== POLDIP2, DNA polymerase delta interacting protein 2 in Oryctolagus cuniculus [G1STS0] ==

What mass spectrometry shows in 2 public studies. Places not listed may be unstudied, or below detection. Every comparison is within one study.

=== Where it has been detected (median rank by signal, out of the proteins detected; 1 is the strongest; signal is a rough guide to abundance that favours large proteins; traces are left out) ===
  liver; #690 of 1100 (1 study)
  heart left ventricle; #1500 of 4300 (1 study)
  liver (Oryctolagus cuniculus with Rabbit haemorrhagic disease virus); #800 of 1200 (1 study)